Title: Small ribosomal subunit protein uS19 (rpsS) in Escherichia coli

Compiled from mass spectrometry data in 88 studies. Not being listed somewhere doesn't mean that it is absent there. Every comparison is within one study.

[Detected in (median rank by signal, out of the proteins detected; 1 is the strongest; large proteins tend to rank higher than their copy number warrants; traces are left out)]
* cultured cells (Escherichia coli with Escherichia phage hildybeyeler): #29 of 2400 (1 study)
* cultured cells (Escherichia coli with Escherichia virus T7): #45 of 2700 (1 study)
* cultured cells (Escherichia coli with Eggerthella lenta): #98 of 1300 (1 study)
* cultured cells: #120 of 1600 (71 studies, middle half 80 to 230)
* cultured cells (Escherichia coli with Piromyces finnis): #220 of 1600 (1 study)
* biofilm: #260 of 2100 (2 studies, 150 to 370)
* adhered cells: #410 of 1000 (1 study)
* SNU-C5 cells (Homo sapiens with Escherichia coli): #2300 of 9100 (1 study)

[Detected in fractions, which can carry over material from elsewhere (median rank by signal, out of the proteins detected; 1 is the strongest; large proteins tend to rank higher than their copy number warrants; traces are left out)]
* cultured cells, extracellular vesicles: #20 of 750 (1 study)
* cultured cells, 30S ribosomal particles: #24 of 1000 (1 study)
* cultured cells, soluble high molecular weight fraction: #39 of 1800 (1 study)
* cultured cells, soluble fraction: #54 of 2100 (1 study)
* cultured cells, 50S ribosomal subunits: #41 of 560 (1 study)
* cultured cells, 40S particles: #57 of 1000 (1 study)
* cultured cells, 20S particles: #63 of 1100 (1 study)
* cultured cells, ribosomes: #40 of 460 (2 studies, 35 to 45)
* cultured cells, insoluble fraction: #100 of 1900 (3 studies, 78 to 160)
* cultured cells, Tris-soluble fraction: #86 of 830 (1 study)
* cultured cells, 50S ribosomal particles: #90 of 860 (1 study)
* cultured cells, OOPS interphase: #140 of 1100 (1 study)
* cultured cells, protein aggregates: #260 of 2400 (1 study)
* colony biofilm, outer membrane and extracellular matrix: #140 of 610 (1 study)
* cultured cells, membranes: #230 of 1300 (1 study)
* cultured cells, Tris/SDS-soluble fraction: #180 of 650 (1 study)
* cultured cells, Tris/Triton X-100-soluble fraction: #240 of 820 (1 study)

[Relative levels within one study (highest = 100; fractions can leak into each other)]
* fractions of cultured cells: membrane vesicles, gradient fraction 2 100, membrane vesicles, gradient fraction 11 59, membrane vesicles, gradient fraction 10 55, membrane vesicles 53, down to membrane vesicles, gradient fraction 4 32

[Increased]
* soft HA gel (44 Pa) vs stiffer HA gel (2 kPa) — Escherichia coli K-12 cells adhered for 3 h to hyaluronic acid hydrogels — 3.6-fold (n=3)
* periplasmic hGH production (OmpA signal peptide) vs empty vector — Escherichia coli W3110 Δrha cells carrying a rhamnose-inducible expression vector, grown in LB — 2.1-fold (n=3)
* 90 min outgrowth vs stationary phase (0 min) — Escherichia coli K-12 cells growing in LB — 3.3-fold (n=2)
* nitroxoline-resistant mutant M7 vs wild type — Escherichia coli ATCC 25922 grown to early stationary phase in Mueller-Hinton broth — 1.6-fold (n=4)
* lyophilized vs flash-frozen cell pellets before bead-beating — cultured Escherichia coli K-12 MG1655 cells grown in LB broth — 4.4-fold (n=5)
* EPEC-0 infection (2 h) vs uninfected — human SNU-C5 colorectal cancer cells — 13-fold (n=2)
* EPEC-1 infection (2 h) vs uninfected — human SNU-C5 colorectal cancer cells — 64-fold (n=2)
* EPEC-2 infection (2 h) vs uninfected — human SNU-C5 colorectal cancer cells — 51-fold (n=2)
* EPEC-1 TirAA infection (2 h) vs uninfected — human SNU-C5 colorectal cancer cells — 79-fold (n=2)

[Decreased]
* 20S particles vs 30S particles, both in rneΔMTS strain — 20S particles from sucrose gradients of Escherichia coli K-12 cells vs 30S ribosomal particles from sucrose gradients of Escherichia coli K-12 cells — 11-fold (n=3)
* early stationary phase vs exponential phase — Escherichia coli K-12 DH5α cells grown in M9LB medium — 1.5-fold (n=3)
* early stationary phase vs exponential phase — OOPS interphase (protein-RNA adducts) from UV-cross-linked Escherichia coli K-12 DH5α cells grown in M9LB medium — 1.7-fold (n=3)
* RNase digestion vs no RNase — OOPS interphase (protein-RNA adducts) from UV-cross-linked Escherichia coli cells — 2.2-fold (n=4)
* recA deletion vs wild type, both treated with ciprofloxacin — Escherichia coli clinical isolate FI10 cultures in LB medium — 1.5-fold (n=6)
* K4M* strain vs K4e parental strain — engineered formatotrophic Escherichia coli K4 strains — 1.5-fold (n=3)

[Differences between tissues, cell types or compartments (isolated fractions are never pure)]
* Tris/SDS-soluble fraction vs Tris-soluble fraction — Escherichia coli K-12 MG1655 cells grown in LB to early stationary phase — 1.7-fold lower (n=3)
* outer membrane vesicles vs parent whole bacteria — Escherichia coli cultured cells — 2.5-fold higher (n=3)